## APBA2 (Amyloid-beta A4 precursor protein-binding family A member 2), Homo sapiens

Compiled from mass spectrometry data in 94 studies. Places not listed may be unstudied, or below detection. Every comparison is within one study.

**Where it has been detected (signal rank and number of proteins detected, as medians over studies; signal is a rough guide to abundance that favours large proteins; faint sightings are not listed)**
IMR-32 cells: rank 290 of 3200 (1 study)
SEM cells: rank 2300 of 8100 (1 study)
iPSC-derived cortical neurons: rank 2300 of 5500 (2 studies, 1400 to 3200)
white matter: rank 2700 of 6900 (1 study)
medulla oblongata: rank 1900 of 2900 (1 study)
NCI-H929 cells: rank 3400 of 8500 (1 study)
LNCaP AI cells: rank 3000 of 6700 (1 study)
JJN-3 cells: rank 3500 of 8400 (1 study)
parietal cortex: rank 2300 of 3700 (1 study)
motor cortex: rank 2100 of 3000 (1 study)
iPSC-derived neurons: rank 3500 of 8100 (3 studies, 3300 to 3700)
perirhinal cortex: rank 2700 of 4900 (1 study)
hippocampus: rank 2700 of 4800 (3 studies, 2600 to 3200)
brain: rank 2600 of 4500 (2 studies, 1200 to 4000)
cerebellum: rank 2300 of 3300 (1 study)
medulloblastoma: rank 3500 of 7700 (2 studies, 2700 to 4400)
PC-3 cells: rank 3900 of 9000 (1 study)
cerebral organoids: rank 3500 of 7500 (3 studies, 3100 to 5000)
dentate gyrus: rank 2800 of 4900 (1 study)
LP-1 cells: rank 3700 of 8100 (1 study)
OCI-AML3 cells: rank 2700 of 4300 (1 study)
occipital cortex: rank 2600 of 3800 (1 study)
cancer cell lines: rank 3700 of 7300 (1 study)
head and neck squamous cell carcinoma tumor: rank 4100 of 9200 (1 study)
temporal cortex: rank 3200 of 5300 (1 study)
entorhinal cortex: rank 3100 of 4800 (1 study)
prefrontal cortex: rank 4100 of 8500 (1 study)
IMR-90 cells: rank 4000 of 8100 (1 study)
CA1 region of hippocampus: rank 3300 of 5300 (1 study)
induced neurons: rank 4200 of 7600 (3 studies, 3900 to 5000)
LNCaP cells: rank 4500 of 8800 (1 study)
medulloblastoma tumor: rank 4400 of 8300 (1 study)
hippocampal graft (Homo sapiens with Mus musculus): rank 4300 of 7600 (1 study)
cerebral cortex: rank 3800 of 5600 (3 studies, 2200 to 3900)
neurons: rank 3900 of 5800 (1 study)
DKFZ-BT40 cells: rank 3800 of 5600 (1 study)
double-positive cells: rank 3900 of 5800 (1 study)
Merkel cell carcinoma xenograft tumor (Homo sapiens with Mus musculus): rank 5300 of 11000 (1 study)
LPS141 cells: rank 4300 of 6600 (1 study)
K562 cells: rank 4700 of 7900 (4 studies, 3400 to 5900)
OPM-2 cells: rank 4800 of 8100 (1 study)
SH-SY5Y cells: rank 4700 of 7500 (5 studies, 2000 to 6100)
BE(2)-C cells: rank 4700 of 7400 (1 study)
MDA-MB-231 cells: rank 5300 of 9500 (2 studies, 4200 to 6400)
AML cells: rank 4500 of 6600 (1 study)
iPSC-derived neural cells: rank 5200 of 8300 (1 study)
MAST109 cells: rank 5400 of 8700 (1 study)
foreskin fibroblasts: rank 4900 of 7200 (1 study)
MEG-01 cells: rank 5000 of 7400 (1 study)
Mast97 cells: rank 5700 of 8700 (1 study)
NB1 cells: rank 5600 of 8300 (2 studies, 4500 to 6600)
NCI-H660 cells: rank 6000 of 9500 (1 study)
iPSC-derived dopaminergic neurons: rank 5900 of 8800 (1 study)
induced pluripotent stem cells: rank 5900 of 8800 (2 studies, 5500 to 6300)
HEK293 cells: rank 6000 of 9000 (5 studies, 3300 to 7400)
KCNR cells: rank 6000 of 8700 (1 study)
MDA-MB-468 cells: rank 6700 of 11000 (1 study)
prostate cancer cells: rank 6500 of 9600 (1 study)
1321N1 cells: rank 7300 of 11000 (1 study)

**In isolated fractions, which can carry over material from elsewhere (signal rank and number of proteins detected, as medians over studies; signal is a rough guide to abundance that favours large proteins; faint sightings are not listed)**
angular gyrus, sarkosyl-insoluble fraction: rank 1900 of 7500 (1 study)

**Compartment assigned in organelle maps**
cytosol, including cytoskeleton: NCI-H322 cells
cytosol: HEK293 cells

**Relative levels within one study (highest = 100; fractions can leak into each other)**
HCC1187 cells 100, HCC1569 cells 79, HCC1937 cells 62, HCC70 cells 61, down to HCC1954 cells 54
MDA-MB-157 cells 100, SUM149PT cells 92, BT-20 cells 63, HCC38 cells 61, down to T47D cells 45
HCC1599 cells 100, HCC2157 cells 86, SUM185PE cells 57, HCC1937 cells 55, down to BT-549 cells 44
MOLT-16 cells 100, TALL-104 cells 81, PF-382 cells 64, MOLT-3 cells 60, down to NALL-1 cells 21
fractions of neural stem cells: cytosol 100, whole 91, nucleus 44

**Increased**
angular gyrus of human brain, sarkosyl-insoluble fraction; Alzheimer's disease vs age-matched controls: 2.5× (n=44)
10-week cortical organoids differentiated from human induced pluripotent stem cells vs human induced pluripotent stem cells (UCLiOO017-A-1 line); cortical organoids (IDMA medium) vs undifferentiated iPSCs: quantified only in IDMA organoid (n=3)
10-week cortical organoids differentiated from human induced pluripotent stem cells vs human induced pluripotent stem cells (UCLiOO017-A-1 line); cortical organoids (BrainPhys medium) vs undifferentiated iPSCs: quantified only in BrainPhys organoid (n=3)
human neural stem cells differentiated in culture for 14 days vs human neural stem cells in culture; 14 days of differentiation (PBS) vs undifferentiated: 1.6× (n=3)
human hiPSC-derived Ngn2-induced neurons vs human hiPSCs; Ngn2-induced neurons (18 days) vs hiPSCs: 9.8× (n=2)
H9 human embryonic stem cells differentiating into induced neurons by NGN2 induction; day 1 vs day 0 of neuronal differentiation: 2.1× (n=2)
H9 human embryonic stem cells differentiating into induced neurons by NGN2 induction; day 2 vs day 0 of neuronal differentiation: 2.4× (n=2)
H9 human embryonic stem cells differentiating into induced neurons by NGN2 induction; day 4 vs day 0 of neuronal differentiation: 1.7× (n=2)
H9 human embryonic stem cells differentiating into induced neurons by NGN2 induction; day 6 vs day 0 of neuronal differentiation: 2.3× (n=2); this study has 3 more such comparisons
human induced pluripotent stem cells 201B7 vs human dermal fibroblasts HDF1388 in culture; iPSC 201B7 vs parental dermal fibroblasts: quantified only in iPSC (n=3)
human KOLF2.1J iPSCs differentiated into neurons in culture; day 3 of neuronal differentiation vs undifferentiated iPSCs: 2.9× (n=5)
human KOLF2.1J iPSCs differentiated into neurons in culture; day 7 of neuronal differentiation vs undifferentiated iPSCs: 3× (n=5)
human KOLF2.1J iPSCs differentiated into neurons in culture; day 10 of neuronal differentiation vs undifferentiated iPSCs: 3.4× (n=5)
human KOLF2.1J iPSCs differentiated into neurons in culture; day 14 of neuronal differentiation vs undifferentiated iPSCs: 3.1× (n=5); this study has 2 more such comparisons
human NGN3-inducible iPSC-derived neurons (NGN3m line) differentiated in culture; day 3 vs day 0 of doxycycline-induced NGN3 differentiation: 4.3× (n=3)
human NGN3-inducible iPSC-derived neurons (NGN3m line) differentiated in culture; day 5 vs day 0 of doxycycline-induced NGN3 differentiation: 5.1× (n=3)
human JMSU1 bladder cancer cells; erdafitinib-resistant vs parental: quantified only in resistant (n=3)
human MM.1S multiple myeloma cells; pomalidomide (24 h) vs DMSO: 1.5× (n=2)
human MM.1S multiple myeloma cells; YKL-06-102 (24 h) vs DMSO: 1.4× (n=2)
human NB1 neuroblastoma cells; ALKAL2 with lorlatinib vs ALKAL2 alone, 24 h: 1.5× (n=2)
human ReNcell neural stem cells differentiated into neurons; day 8 vs day 0 of neuronal induction, 2D culture: 1.8× (n=2)
human ReNcell neural stem cells differentiated into neurons; day 18 vs day 0 of neuronal induction, 2D culture: 2× (n=2)
human ReNcell neural stem cells differentiated into neurons; day 8 vs day 0 of neuronal induction, 3D culture: 1.4× (n=2)
human ReNcell neural stem cells differentiated into neurons; day 18 vs day 0 of neuronal induction, 3D culture: 1.6× (n=2)

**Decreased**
human A549 lung epithelial cells; A. baumannii outer membrane vesicles (100 μg/ml, 3 h) vs PBS: 1.6× (n=5)
human A549 cells; influenza A virus infection (18 h) vs mock: 1.9× (n=3)
embryoid bodies differentiated from human HS980 embryonic stem cells vs human HS980 embryonic stem cells; embryoid body differentiation vs undifferentiated stem cells: 1.5× (n=3)
human HMC3 microglial cells; narciclasine (24 h) vs DMSO: quantified only in DMSO control (n=3)
human IMR90 lung fibroblasts; replicative senescence vs proliferative cells: 2.9× (n=4)
human induced pluripotent stem cells differentiated into keratinocytes in culture; day 17 of differentiation vs day 0: quantified only in Day 0 (n=5)
human Ff-I01 iPSCs differentiated into hepatocyte-like cells in 2D culture; day 4 of differentiation vs day 0 iPSCs: 2.3× (n=2)
human Ff-I01 iPSCs differentiated into hepatocyte-like cells in 2D culture; day 7 of differentiation vs day 0 iPSCs: 2.7× (n=3)
human Ff-I01 iPSCs differentiated into hepatocyte-like cells in 2D culture; day 9 of differentiation vs day 0 iPSCs: 2.2× (n=3)
human Ff-I01 iPSCs differentiated into hepatocyte-like cells in 2D culture; day 11 of differentiation vs day 0 iPSCs: 2.7× (n=3); this study has 3 more such comparisons
human LNCaP cells; compound T (48 h) vs DMSO: 2.3× (n=3)
human PC3 cells; compound T (48 h) vs DMSO: 1.9× (n=3)
human SEM B-cell acute lymphoblastic leukemia cells carrying an auxin-inducible degron on CTCF; CTCF degradation by IAA (24 h) vs untreated: 1.4× (n=3)
human SH-SY5Y neuroblastoma cells; heterozygous USP7 knockout vs wild type, undifferentiated: 4.1× (n=3)
human SK-N-BE2 neuroblastoma cells; VZV infection (48 h) vs uninfected: 1.6× (n=12)

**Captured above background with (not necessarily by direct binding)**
GFP-Trap pull-downs from nuclear-enriched extracts of human HEK293 Flp-In T-REx cells; eGFP-FAN1 pull-down vs parental cells without GFP-FAN1: quantified only in eGFP-FAN1 bait (n=4)
streptavidin pull-downs of APEX2-labelled proteins from human HEK293T cells expressing APEX2 fusion constructs; wild-type ZFP36L1-APEX2 pull-down vs GFP-APEX2 control: 2.5× (n=3)
GFP-Trap pull-downs from human PC3 prostate cancer cells; GFP-IQSEC1 variant 4 pull-down vs GFP alone: quantified only in IQSEC1 v4 (n=3)

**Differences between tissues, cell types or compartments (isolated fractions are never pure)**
human neural stem cells; nucleus vs whole cell input: 2.1× lower (n=4)
human neural stem cells; nucleus vs cytosol: 2.3× lower (n=4)

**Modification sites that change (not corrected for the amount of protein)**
S11 phosphorylation (Q99767): human A549 cells; HBSS starvation (1 h) vs fed DMEM: 2.6× lower (n=6)
S11 phosphorylation (Q99767): human cardiac myocytes (HCM) in culture; 10% serum (10 min) vs untreated: 6.9× higher (n=4)
S11 phosphorylation (Q99767): human ML-1 cells; 10% serum (10 min) vs untreated: 5.9× higher (n=4)
S283 phosphorylation (Q99767): washed blood platelets from healthy adult volunteers; CRP-XL (10 µg/ml, 5 min) vs resting: 5.4× higher (n=5)
S283 phosphorylation (Q99767): human BT-474 cells; 10% serum (10 min) vs untreated: 1.6× higher (n=4)
S283 phosphorylation (Q99767): human cardiac myocytes (HCM) in culture; 10% serum (10 min) vs untreated: 5.1× higher (n=4)
S283 phosphorylation (Q99767): human ML-1 cells; 10% serum (10 min) vs untreated: 2× higher (n=4)
S480 phosphorylation (Q99767): human A549 cells; HBSS starvation (1 h) vs fed DMEM: 2.5× lower (n=6)
S480 phosphorylation (Q99767): human A549 cells; rapamycin (1 h) vs untreated in DMEM: 2.6× lower (n=6)
S480 phosphorylation (Q99767): human Jurkat T cells; activation for 18 h vs unstimulated: 1.9× lower (n=3)
S8 phosphorylation (Q99767): human ML-1 cells; 10% serum (10 min) vs untreated: 4.1× higher (n=4)